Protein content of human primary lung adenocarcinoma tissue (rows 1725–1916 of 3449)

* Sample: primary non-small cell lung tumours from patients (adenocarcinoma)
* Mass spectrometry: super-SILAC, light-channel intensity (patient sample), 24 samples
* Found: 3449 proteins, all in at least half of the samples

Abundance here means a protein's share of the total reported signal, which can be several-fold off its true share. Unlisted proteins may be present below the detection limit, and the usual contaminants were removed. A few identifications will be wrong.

Symbol,Amount (ppm),Seen in
DRG1,35,24/24
PDCD4,35,24/24
SACM1L,35,24/24
CXCL13,35,15/24
SYNE2,35,23/24
BTF3,35,24/24
FTSJ3,35,24/24
CUL4A,35,24/24
TRAM1,35,23/24
CSTF1,35,24/24
C4A,35,22/24
ASNS,35,24/24
CPOX,35,24/24
GPX3,35,19/24
SNX5,35,23/24
NUP153,35,24/24
BASP1,35,24/24
DNAJC11,35,24/24
SF3B6,35,23/24
A0A087WZW8,35,12/24
CDV3,35,24/24
FIS1,34,24/24
CERS2,34,24/24
NPNT,34,18/24
BOP1,34,24/24
U2SURP,34,24/24
EFEMP2,34,15/24
DBT,34,24/24
SKIC2,34,23/24
ABI1,34,24/24
FAP,34,19/24
DCPS,34,24/24
TP53BP1,34,23/24
MCU,34,23/24
PTPN12,34,24/24
NFKB1,34,24/24
AMBP,34,18/24
CHTOP,34,23/24
UBE2D2/UBE2D3,34,24/24
SELENBP1,34,23/24
SKIC3,34,23/24
SNW1,34,23/24
IGLV3-9,34,21/24
RAB8A,34,21/24
CPT1A,34,24/24
UBXN4,34,24/24
SLC34A2,33,16/24
RAB31,33,24/24
PCYT1A,33,24/24
SNX12,33,24/24
SUGT1,33,24/24
TXNL1,33,24/24
MAVS,33,24/24
AKR1C3,33,24/24
PGAM5,33,23/24
HAT1,33,24/24
BCKDHA,33,24/24
TXNDC12,33,24/24
TUBB2A,33,24/24
CBX5,33,24/24
NDUFB4,33,23/24
GGT5,33,24/24
ALG2,32,23/24
ROCK2,32,23/24
NLN,32,24/24
SYAP1,32,24/24
RUSF1,32,23/24
DAP3,32,24/24
STRN,32,23/24
PPP6C,32,24/24
NT5C2,32,24/24
DERA,32,24/24
TMEM214,32,22/24
AGK,32,23/24
PRKAA1,32,23/24
LSM4,32,24/24
SH3BGRL3,32,24/24
MUC5B,32,15/24
CLPX,32,23/24
PTGR1,32,24/24
COX7A2L,32,23/24
ATP5F1D,32,22/24
CSTF3,31,24/24
SEH1L,31,24/24
SUCLA2,31,24/24
SNAP23,31,21/24
APOL2,31,23/24
UCHL3,31,24/24
DNAJB1,31,24/24
ATP5PF,31,24/24
ATP6V1C1,31,24/24
HCLS1,31,16/24
CHID1,31,24/24
MYO1F,31,23/24
ALDH1L2,31,21/24
GYG1,31,23/24
FLAD1,31,23/24
APOOL,30,23/24
MPST,30,24/24
HDHD3,30,21/24
MRPS35,30,24/24
ENOPH1,30,24/24
EPS8L2,30,23/24
GDF15,30,18/24
RBM8A,30,24/24
VAC14,30,24/24
PMPCB,30,24/24
SEC11A,30,23/24
RBBP9,30,23/24
STING1,30,20/24
SEPTIN6,30,22/24
TBL3,30,24/24
KDM1A,30,24/24
ENTPD1,30,19/24
RPA3,30,23/24
PARVA,30,23/24
RER1,30,24/24
CSNK2A2,30,24/24
EIF2B5,29,24/24
SKIC8,29,24/24
AGL,29,24/24
S100A14,29,20/24
USP10,29,24/24
NDUFA2,29,24/24
PABPC4L,29,20/24
RAP1A,29,23/24
SLC25A4,29,22/24
SELENOF,29,23/24
FKBP8,29,23/24
GALNT7,29,23/24
AGFG1,29,24/24
GNL3,29,24/24
MOB1A/MOB1B,29,24/24
MTAP,29,24/24
DNAJC9,29,24/24
GCDH,29,23/24
ASPN,29,16/24
PDLIM3,29,16/24
HEBP1,29,24/24
GNPNAT1,29,24/24
GNB4,29,21/24
PAFAH1B2,28,24/24
PIGS,28,24/24
RAB3GAP1,28,24/24
ARHGEF7,28,23/24
FECH,28,22/24
CDS2,28,23/24
ARFGAP3,28,22/24
DDX23,28,24/24
COL3A1,28,14/24
POLR2A,28,23/24
PSMB7,28,23/24
PRRC2C,28,24/24
NUP50,28,24/24
EVPL,28,23/24
POLDIP3,28,21/24
PLRG1,28,23/24
TAF15,28,23/24
RAI14,28,23/24
GFM1,28,24/24
TMX4,28,24/24
CTBP2,28,24/24
LANCL1,27,24/24
WDR5,27,22/24
GRPEL1,27,24/24
MECP2,27,21/24
PTK7,27,20/24
ADD3,27,20/24
CPSF3,27,24/24
PURB,27,24/24
WASHC4,27,24/24
SLC16A3,27,23/24
PBDC1,27,24/24
GFUS,27,24/24
NUP160,27,23/24
ITGAM,27,18/24
LRRC40,27,23/24
RBMS1,27,20/24
HTRA2,27,24/24
CPSF1,27,23/24
HNRNPLL,27,23/24
MPRIP,27,23/24
THOP1,27,24/24
ATAD1,27,24/24
UBXN1,27,24/24
LGALS9/LGALS9B/LGALS9C,27,16/24
LANCL2,27,24/24
KRAS/HRAS,27,23/24
MCFD2,27,19/24
TIPRL,27,24/24
TRMT10C,26,24/24
MXRA5,26,15/24